**TL17 Thylakoid lumenal 17.4 kDa protein, chloroplastic in Arabidopsis thaliana**

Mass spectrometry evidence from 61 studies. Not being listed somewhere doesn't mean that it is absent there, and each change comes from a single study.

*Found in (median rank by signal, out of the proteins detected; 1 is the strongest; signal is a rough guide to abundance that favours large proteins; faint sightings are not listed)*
- rosette [rank 280 of 3100 (4 studies, 130 to 330)]
- seedling (Arabidopsis thaliana with Actinacidiphila cocklensis) [rank 340 of 2400 (1 study)]
- seedling (Arabidopsis thaliana with Actinacidiphila bryophytorum) [rank 360 of 2400 (1 study)]
- leaf [rank 340 of 2100 (17 studies, middle half 250 to 480)]
- shoot [rank 570 of 4100 (6 studies, 380 to 2700)]
- leaf epidermis (Arabidopsis thaliana with Fusarium graminearum) [rank 800 of 3600 (1 study)]
- seedling [rank 870 of 3800 (19 studies, middle half 550 to 1300)]
- leaf epidermis [rank 870 of 3700 (1 study)]
- whole plant [rank 1300 of 4600 (5 studies, 210 to 1900)]
- seed [rank 2400 of 7800 (1 study)]
- dry seed [rank 1800 of 2800 (1 study)]

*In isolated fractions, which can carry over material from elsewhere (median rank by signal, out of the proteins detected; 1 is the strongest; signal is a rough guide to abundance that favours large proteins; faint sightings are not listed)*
- shoot, thylakoids [rank 100 of 2600 (1 study)]
- leaf, thylakoid membranes [rank 150 of 1100 (3 studies, 110 to 400)]
- leaf, chloroplasts [rank 200 of 1400 (1 study)]
- leaf, ammonium sulfate fraction [rank 210 of 1300 (1 study)]
- chloroplasts [rank 770 of 3700 (1 study)]
- seed, monosomes [rank 1500 of 5900 (1 study)]

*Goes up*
- whole seedlings of Arabidopsis thaliana Col-0 grown 3 days in the dark; 24 h white light vs 0 h (etiolated): 1.9-fold (n=3)
- whole seedlings of Arabidopsis thaliana Col-0 grown 3 days in the dark; 48 h white light vs 0 h (etiolated): 2.3-fold (n=3)
- whole seedlings of Arabidopsis thaliana Col-0 grown 3 days in the dark; 72 h white light vs 0 h (etiolated): 3.1-fold (n=3)
- whole seedlings of Arabidopsis thaliana Col-0 grown 3 days in the dark; 96 h white light vs 0 h (etiolated): 2.9-fold (n=3)
- Arabidopsis thaliana Col-0 plants; carbon starvation vs control with carbon: 1.7-fold (n=4)

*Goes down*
- leaves of Arabidopsis thaliana; amiNAA10 knockdown vs wild type: 1.8-fold (n=3)
- leaves of 28-day-old Arabidopsis thaliana plants; pNHP1 line vs wild type: 1.5-fold (n=3)
- leaves of 28-day-old Arabidopsis thaliana plants; pNHP2 line vs wild type: 1.5-fold (n=3)
- seedlings of Arabidopsis thaliana Col-0; gun1-101 clpc1 double mutant (20 days) vs wild type (11 days): 2.5-fold (n=3)
- 3-day-old Arabidopsis thaliana seedlings; bpg2 mutant with heterozygous uS10c deletion vs wild type: 3.9-fold (n=3)
- seedlings of Arabidopsis thaliana Col-0; 150 mM NaCl for 2 days vs untreated, in Col-0: 1.6-fold (n=3)
- rof1 rof2 double mutant Arabidopsis thaliana seedlings vs wild-type Arabidopsis thaliana seedlings; rof1 rof2 double mutant vs wild type, both at 22 °C: 1.9-fold (n=3)
- 6-day-old Arabidopsis thaliana Col-0 seedlings; lincomycin vs untreated, in Col-0: quantified only in Col-0 control (n=3)
- 6-day-old Arabidopsis thaliana gun1-102 mutant seedlings; lincomycin vs untreated, in gun1-102 mutant: quantified only in gun1 control (n=3)
- whole Arabidopsis thaliana plants; var1-1 mutant vs wild type, under cold stress at 12 °C: 3.5-fold (n=3)
- shoots of 14-day-old Arabidopsis thaliana seedlings grown on MS Gelzan plates; proUBQ10::sfGFP-MfnG (OMY-producing) vs wild type: 2.4-fold (n=3)
- Arabidopsis thaliana plants; nitrogen starvation vs control with nitrogen, in atg5 knockout: 5.2-fold (n=4)
- Arabidopsis thaliana plants; nitrogen starvation vs control with nitrogen, in atg7 knockout: 4.5-fold (n=4)
- Arabidopsis thaliana plants; nitrogen starvation vs control with nitrogen, in atg8 nine-gene mutant: 4-fold (n=4)